**Cavia porcellus Sec24c (SEC24 homolog C, COPII coat complex component)**

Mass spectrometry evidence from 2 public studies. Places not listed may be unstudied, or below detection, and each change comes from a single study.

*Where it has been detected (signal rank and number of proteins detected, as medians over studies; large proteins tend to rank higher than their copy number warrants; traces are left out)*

- retina  #540 of 6600 (1 study)
- sclera  #710 of 6100 (1 study)
- choroid  #820 of 6700 (1 study)
- cochlea  #830 of 1300 (1 study)